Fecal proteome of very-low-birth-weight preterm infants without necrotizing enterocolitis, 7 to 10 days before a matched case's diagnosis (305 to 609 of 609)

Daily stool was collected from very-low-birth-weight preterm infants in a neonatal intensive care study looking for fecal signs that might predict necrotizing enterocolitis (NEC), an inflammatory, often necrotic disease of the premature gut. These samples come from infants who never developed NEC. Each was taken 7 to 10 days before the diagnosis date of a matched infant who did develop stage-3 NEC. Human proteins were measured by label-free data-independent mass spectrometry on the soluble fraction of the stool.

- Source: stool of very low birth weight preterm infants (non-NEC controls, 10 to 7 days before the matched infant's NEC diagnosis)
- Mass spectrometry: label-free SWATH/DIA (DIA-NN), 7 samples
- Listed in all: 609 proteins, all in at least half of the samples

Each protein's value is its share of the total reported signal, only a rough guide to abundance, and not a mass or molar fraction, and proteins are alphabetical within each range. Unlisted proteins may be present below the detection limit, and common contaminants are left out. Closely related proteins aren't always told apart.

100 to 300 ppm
Gene name,Protein id,Description
ABCG2,Q9UNQ0,Broad substrate specificity ATP-binding cassette transporter ABCG2
ACP2,P11117,Lysosomal acid phosphatase
ACTN4,O43707,Alpha-actinin-4
ADAM10,O14672,Disintegrin and metalloproteinase domain-containing protein 10
ADAMDEC1,O15204,ADAM DEC1
AFP,P02771,Alpha-fetoprotein
AMBP,P02760,Protein AMBP
ANXA6,P08133,Annexin A6
ASAH2,Q9NR71,Neutral ceramidase
ATP1B1,P05026,Sodium/potassium-transporting ATPase subunit beta-1
ATP1B3,P54709,Sodium/potassium-transporting ATPase subunit beta-3
ATP5F1B,P06576,"ATP synthase F(1) complex subunit beta, mitochondrial"
CA6,P23280,Carbonic anhydrase 6
CEACAM6,P40199,Cell adhesion molecule CEACAM6
CRP,P02741,C-reactive protein
CSN2,P05814,Beta-casein
CYCS,P99999,Cytochrome c
DGAT1,O75907,Diacylglycerol O-acyltransferase 1
EEF1A1/EEF1A1P5,P68104,Elongation factor 1-alpha 1
GGT1,P19440,Glutathione hydrolase 1 proenzyme
HP,P00738,Haptoglobin
IDH1,O75874,Isocitrate dehydrogenase [NADP] cytoplasmic
IGHG4,P01861,Immunoglobulin heavy constant gamma 4
IGHV1-18,A0A0C4DH31,Immunoglobulin heavy variable 1-18
IGHV2-26,A0A0B4J1V2,Immunoglobulin heavy variable 2-26
IGHV3-15,A0A0B4J1V0,Immunoglobulin heavy variable 3-15
IGHV3-64,A0A075B6Q5,Immunoglobulin heavy variable 3-64
IGHV4-4,A0A075B6R2,Immunoglobulin heavy variable 4-4
IGKV1-39/IGKV1D-39,P01597,Immunoglobulin kappa variable 1-39
IGLV3-9,A0A075B6K5,Immunoglobulin lambda variable 3-9
IQGAP1,P46940,Ras GTPase-activating-like protein IQGAP1
LAMC1,P11047,Laminin subunit gamma-1
MAMDC4,Q6UXC1,Apical endosomal glycoprotein
MATN3,O15232,Matrilin-3
NID1,P14543,Nidogen-1
PAM,P19021,Peptidyl-glycine alpha-amidating monooxygenase
PEPD,P12955,Xaa-Pro dipeptidase
PNLIPRP1,P54315,Inactive pancreatic lipase-related protein 1
PRDX4,Q13162,Peroxiredoxin-4
PRSS3,P35030,Trypsin-3
PTPRJ,Q12913,Receptor-type tyrosine-protein phosphatase eta
RBP2,P50120,Retinol-binding protein 2
RETN,Q9HD89,Resistin
RGN,Q15493,Regucalcin
RNF13,O43567,E3 ubiquitin-protein ligase RNF13
SCARB2,Q14108,Lysosome membrane protein 2
SGSH,P51688,N-sulphoglucosamine sulphohydrolase
SLC26A2,P50443,Sulfate transporter
SLPI,P03973,Antileukoproteinase
SYCN,Q0VAF6,Syncollin
TALDO1,P37837,Transaldolase
TPI1,P60174,Triosephosphate isomerase
TREH,O43280,Trehalase
VDAC2,P45880,Non-selective voltage-gated ion channel VDAC2

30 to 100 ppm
Gene,Protein id,Name
ACO2,Q99798,"Aconitate hydratase, mitochondrial"
ADGRG6,Q86SQ4,Adhesion G-protein coupled receptor G6
ADIPOQ,Q15848,Adiponectin
AKR1B10,O60218,Aldo-keto reductase family 1 member B10
ALDH3A2,P51648,Aldehyde dehydrogenase family 3 member A2
ALDH9A1,P49189,4-trimethylaminobutyraldehyde dehydrogenase
ALDOB,P05062,Fructose-bisphosphate aldolase B
ANXA1,P04083,Annexin A1
ANXA11,P50995,Annexin A11
ARF3/ARF1,P61204,ADP-ribosylation factor 3
ARF4,P18085,ADP-ribosylation factor 4
ATP5F1A,P25705,"ATP synthase F(1) complex subunit alpha, mitochondrial"
B2M,P61769,Beta-2-microglobulin
BPIFA1,Q9NP55,BPI fold-containing family A member 1
C11orf54,Q9H0W9,Ester hydrolase C11orf54
C5,P01031,Complement C5
C6,P13671,Complement component C6
C7,P10643,Complement component C7
CAB39,Q9Y376,Calcium-binding protein 39
CALR,P27797,Calreticulin
CAPN1,P07384,Calpain-1 catalytic subunit
CAT,P04040,Catalase
CD47,Q08722,Leukocyte surface antigen CD47
CD82,P27701,CD82 antigen
CDC42,P60953,Cell division control protein 42 homolog
CEACAM8,P31997,Cell adhesion molecule CEACAM8
CFI,P05156,Complement factor I
CFL1,P23528,Cofilin-1
CKB,P12277,Creatine kinase B-type
CLCA4,Q14CN2,Calcium-activated chloride channel regulator 4
CLIC1,O00299,Chloride intracellular channel protein 1
COL4A2,P08572,Collagen alpha-2(IV) chain
COL6A3,P12111,Collagen alpha-3(VI) chain
COPB1,P53618,Coatomer subunit beta
CPNE3,O75131,Copine-3
CPS1,P31327,"Carbamoyl-phosphate synthase [ammonia], mitochondrial"
CPVL,Q9H3G5,Probable serine carboxypeptidase CPVL
CREG1,O75629,Protein CREG1
CSTB,P04080,Cystatin-B
CTSG,P08311,Cathepsin G
CTSL,P07711,Procathepsin L
DDAH1,O94760,"N(G),N(G)-dimethylarginine dimethylaminohydrolase 1"
DLD,P09622,"Dihydrolipoyl dehydrogenase, mitochondrial"
EIF6,P56537,Eukaryotic translation initiation factor 6
ENO1,P06733,Alpha-enolase
ENPP3,O14638,Ectonucleotide pyrophosphatase/phosphodiesterase family member 3
EPS8L3,Q8TE67,Epidermal growth factor receptor kinase substrate 8-like protein 3
EPX,P11678,Eosinophil peroxidase
EZR,P15311,Ezrin
FABP6,P51161,Gastrotropin
FAH,P16930,Fumarylacetoacetase
FAHD1,Q6P587,"Oxaloacetate tautomerase FAHD1, mitochondrial"
FAM151A,Q8WW52,Protein FAM151A
FASN,P49327,Fatty acid synthase
FLNC,Q14315,Filamin-C
GANAB,Q14697,Neutral alpha-glucosidase AB
GCA,P28676,Grancalcin
GCHFR,P30047,GTP cyclohydrolase 1 feedback regulatory protein
GDA,Q9Y2T3,Guanine deaminase
GDPD3,Q7L5L3,Lysophospholipase D GDPD3
GLO1,Q04760,Lactoylglutathione lyase
GNA11,P29992,Guanine nucleotide-binding protein subunit alpha-11
GNAS,P63092,Guanine nucleotide-binding protein G(s) subunit alpha isoforms short
GNB1,P62873,Guanine nucleotide-binding protein G(I)/G(S)/G(T) subunit beta-1
GOT1,P17174,"Aspartate aminotransferase, cytoplasmic"
GPI,P06744,Glucose-6-phosphate isomerase
GPLD1,P80108,Phosphatidylinositol-glycan-specific phospholipase D
GSR,P00390,"Glutathione reductase, mitochondrial"
GSTA1,P08263,Glutathione S-transferase A1
GSTP1,P09211,Glutathione S-transferase P
HBA1,P69905,Hemoglobin subunit alpha
HBD/HBB,P02042,Hemoglobin subunit delta
HHLA2,Q9UM44,HERV-H LTR-associating protein 2
HLA-DRB1,P01911,"HLA class II histocompatibility antigen, DRB1 beta chain"
HNRNPA2B1,P22626,Heterogeneous nuclear ribonucleoproteins A2/B1
HNRNPCL2/HNRNPCL3/HNRNPCL1/…,B2RXH8,Heterogeneous nuclear ribonucleoprotein C-like 2
HSD17B4,P51659,Peroxisomal multifunctional enzyme type 2
HSPD1,P10809,"60 kDa heat shock protein, mitochondrial"
HSPE1,P61604,"10 kDa heat shock protein, mitochondrial"
IGFBP2,P18065,Insulin-like growth factor-binding protein 2
IGHV1-69,P01742,Immunoglobulin heavy variable 1-69
IGHV1-8,P0DP01,Immunoglobulin heavy variable 1-8
IGHV2-70,P01814,Immunoglobulin heavy variable 2-70
IGKV1-16,P04430,Immunoglobulin kappa variable 1-16
IGKV1-8,A0A0C4DH67,Immunoglobulin kappa variable 1-8
IGKV1D-16,P01601,Immunoglobulin kappa variable 1D-16
IGKV6-21,A0A0C4DH24,Immunoglobulin kappa variable 6-21
IGLV2-18,A0A075B6J9,Immunoglobulin lambda variable 2-18
IGLV5-45,A0A087WSX0,Immunoglobulin lambda variable 5-45
IGLV9-49,A0A0B4J1Y8,Immunoglobulin lambda variable 9-49
ITGA1,P56199,Integrin alpha-1
ITGB2,P05107,Integrin beta-2
ITGB6,P18564,Integrin beta-6
KRT20,P35900,"Keratin, type I cytoskeletal 20"
LDHA,P00338,L-lactate dehydrogenase A chain
LDLR,P01130,Low-density lipoprotein receptor
LGMN,Q99538,Legumain
LIPA,P38571,Lysosomal acid lipase/cholesteryl ester hydrolase
LTBP1,Q14766,Latent-transforming growth factor beta-binding protein 1
MAOA,P21397,Amine oxidase [flavin-containing] A
MDH2,P40926,"Malate dehydrogenase, mitochondrial"
MT-CO2,P00403,Cytochrome c oxidase subunit 2
MYH14,Q7Z406,Myosin-14
MYH7,P12883,Myosin-7
MYH9,P35579,Myosin-9
MYL6,P60660,Myosin light polypeptide 6
NME2,P22392,Nucleoside diphosphate kinase B
NPEPL1,Q8NDH3,Probable aminopeptidase NPEPL1
NUDT5,Q9UKK9,ADP-sugar pyrophosphatase
PDCD6IP,Q8WUM4,Programmed cell death 6-interacting protein
PDIA3,P30101,Protein disulfide-isomerase A3
PFN1,P07737,Profilin-1
PGK1,P00558,Phosphoglycerate kinase 1
PI3,P19957,Elafin
PLB1,Q6P1J6,"Phospholipase B1, membrane-associated"
PLBD1,Q6P4A8,Phospholipase B-like 1
PLBD2,Q8NHP8,Putative phospholipase B-like 2
PLEC,Q15149,Plectin
PLG,P00747,Plasminogen
PLIN2,Q99541,Perilipin-2
PLS1,Q14651,Plastin-1
PPIA,P62937,Peptidyl-prolyl cis-trans isomerase A
PPIB,P23284,Peptidyl-prolyl cis-trans isomerase B
PPT1,P50897,Palmitoyl-protein thioesterase 1
PRCP,P42785,Lysosomal Pro-X carboxypeptidase
PRDX3,P30048,"Thioredoxin-dependent peroxide reductase, mitochondrial"
PROS1,P07225,Vitamin K-dependent protein S
PSMA7,O14818,Proteasome subunit alpha type-7
PSME2,Q9UL46,Proteasome activator complex subunit 2
PTPRH,Q9HD43,Receptor-type tyrosine-protein phosphatase H
RAB11A/RAB11B,P62491,Ras-related protein Rab-11A
RAB5A,P20339,Ras-related protein Rab-5A
RALA,P11233,Ras-related protein Ral-A
RAP1B/RAP1A,P61224,Ras-related protein Rap-1b
RBKS,Q9H477,Ribokinase
RNASE2,P10153,Non-secretory ribonuclease
RNASE6,Q93091,Ribonuclease K6
RNASET2,O00584,Ribonuclease T2
S100A12,P80511,Protein S100-A12
S100A6,P06703,Protein S100-A6
SCPEP1,Q9HB40,Retinoid-inducible serine carboxypeptidase
SDCBP,O00560,Syntenin-1
SERPINA4,P29622,Kallistatin
SERPINA7,P05543,Thyroxine-binding globulin
SERPINE2,P07093,Glia-derived nexin
SLC1A1,P43005,Excitatory amino acid transporter 3
SLC25A3,Q00325,Solute carrier family 25 member 3
SLC3A2,P08195,Amino acid transporter heavy chain SLC3A2
SLC5A1,P13866,Sodium/glucose cotransporter 1
SNAP23,O00161,Synaptosomal-associated protein 23
SPINT1,O43278,Kunitz-type protease inhibitor 1
SPPL2A,Q8TCT8,Signal peptide peptidase-like 2A
SQOR,Q9Y6N5,"Sulfide:quinone oxidoreductase, mitochondrial"
SRI,P30626,Sorcin
SSR1,P43307,Translocon-associated protein subunit alpha
STOM,P27105,Stomatin
STT3A,P46977,Dolichyl-diphosphooligosaccharide--protein glycosyltransferase subunit STT3A
SULT1A1,P50225,Sulfotransferase 1A1
SULT1B1,O43704,Sulfotransferase 1B1
SURF4,O15260,Surfeit locus protein 4
SUSD2,Q9UGT4,Sushi domain-containing protein 2
TGFBI,Q15582,Transforming growth factor-beta-induced protein ig-h3
TGM2,P21980,Protein-glutamine gamma-glutamyltransferase 2
TMPRSS15,P98073,Enteropeptidase
TMPRSS2,O15393,Transmembrane protease serine 2
TOP1MT,Q969P6,"DNA topoisomerase I, mitochondrial"
TPK1,Q9H3S4,Thiamine pyrophosphokinase 1
TUBB/TUBB4B,P07437,Tubulin beta chain
VDAC1,P21796,Non-selective voltage-gated ion channel VDAC1
VDAC3,Q9Y277,Non-selective voltage-gated ion channel VDAC3
VIL1,P09327,Villin-1
VNN2,O95498,Pantetheine hydrolase VNN2

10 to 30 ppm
Gene,Protein id,Description
ACADM,P11310,"Medium-chain specific acyl-CoA dehydrogenase, mitochondrial"
ACO1,P21399,Cytoplasmic aconitate hydratase
AHSG,P02765,Alpha-2-HS-glycoprotein
APIP,Q96GX9,Methylthioribulose-1-phosphate dehydratase
BTD,P43251,Biotinidase
C9,P02748,Complement component C9
CAMP,P49913,Cathelicidin antimicrobial peptide
CBR1,P16152,Carbonyl reductase [NADPH] 1
CES2,O00748,Cocaine esterase
CHRDL2,Q6WN34,Chordin-like protein 2
CPPED1,Q9BRF8,Serine/threonine-protein phosphatase CPPED1
CSN1S1,P47710,Alpha-S1-casein
CTNNA1,P35221,Catenin alpha-1
CYB5B,O43169,Cytochrome b5 type B
DYNC1H1,Q14204,Cytoplasmic dynein 1 heavy chain 1
EEF2,P13639,Elongation factor 2
EHD1,Q9H4M9,EH domain-containing protein 1
EPS8,Q12929,Epidermal growth factor receptor kinase substrate 8
EPS8L2,Q9H6S3,Epidermal growth factor receptor kinase substrate 8-like protein 2
FABP5,Q01469,Fatty acid-binding protein 5
GDI2,P50395,Rab GDP dissociation inhibitor beta
GGCT,O75223,Gamma-glutamylcyclotransferase
GOT2,P00505,"Aspartate aminotransferase, mitochondrial"
H2AC4/H2AC11/H2AC7/…,P04908,Histone H2A type 1-B/E
H2BC12/H2BC12L/H2BC5/…,O60814,Histone H2B type 1-K
HEPH,Q9BQS7,Hephaestin
HLA-DPA1,P20036,"HLA class II histocompatibility antigen, DP alpha 1 chain"
HLA-DPB1,P04440,"HLA class II histocompatibility antigen, DP beta 1 chain"
HNRNPK,P61978,Heterogeneous nuclear ribonucleoprotein K
HNRNPU,Q00839,Heterogeneous nuclear ribonucleoprotein U
HSP90AB1,P08238,Heat shock protein HSP 90-beta
HSPA8,P11142,Heat shock cognate 71 kDa protein
IGKV1-17,P01599,Immunoglobulin kappa variable 1-17
IGKV1-27,A0A075B6S5,Immunoglobulin kappa variable 1-27
ITGA3,P26006,Integrin alpha-3
ITIH4,Q14624,Inter-alpha-trypsin inhibitor heavy chain H4
JUP,P14923,Junction plakoglobin
KNG1,P01042,Kininogen-1
KRT7,P08729,"Keratin, type II cytoskeletal 7"
LCP1,P13796,Plastin-2
LDHB,P07195,L-lactate dehydrogenase B chain
LGALS9,O00182,Galectin-9
LPL,P06858,Lipoprotein lipase
PDIA4,P13667,Protein disulfide-isomerase A4
PEBP1,P30086,Phosphatidylethanolamine-binding protein 1
PHB2,Q99623,Prohibitin-2
PITHD1,Q9GZP4,PITH domain-containing protein 1
PRDX6,P30041,Peroxiredoxin-6
PRKDC,P78527,DNA-dependent protein kinase catalytic subunit
PSME1,Q06323,Proteasome activator complex subunit 1
PTGDS,P41222,Prostaglandin-H2 D-isomerase
RAB7A,P51149,Ras-related protein Rab-7a
RBP4,P02753,Retinol-binding protein 4
RPL6,Q02878,Large ribosomal subunit protein eL6
RPS15A,P62244,Small ribosomal subunit protein uS8
RTN3,O95197,Reticulon-3
S100A11,P31949,Protein S100-A11
SCGB3A2,Q96PL1,Secretoglobin family 3A member 2
SERPINA6,P08185,Corticosteroid-binding globulin
SERPIND1,P05546,Heparin cofactor 2
SERPINI1,Q99574,Neuroserpin
SLC7A9,P82251,"b(0,+)-type amino acid transporter 1"
SOD3,P08294,Extracellular superoxide dismutase [Cu-Zn]
SOSTDC1,Q6X4U4,Sclerostin domain-containing protein 1
ST14,Q9Y5Y6,Suppressor of tumorigenicity 14 protein
STX3,Q13277,Syntaxin-3
TKT,P29401,Transketolase
TM9SF2,Q99805,Transmembrane 9 superfamily member 2
TMEM106B,Q9NUM4,Transmembrane protein 106B
TMT1A,Q9H8H3,Thiol S-methyltransferase TMT1A
TOLLIP,Q9H0E2,Toll-interacting protein
UGP2,Q16851,UTP--glucose-1-phosphate uridylyltransferase
VAMP8,Q9BV40,Vesicle-associated membrane protein 8
VPS35,Q96QK1,Vacuolar protein sorting-associated protein 35
XPNPEP1,Q9NQW7,Xaa-Pro aminopeptidase 1

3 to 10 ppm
Gene name,Protein id,Description
EFHD2,Q96C19,EF-hand domain-containing protein D2
EHD4,Q9H223,EH domain-containing protein 4
HSP90AA1,P07900,Heat shock protein HSP 90-alpha
TFRC,P02786,Transferrin receptor protein 1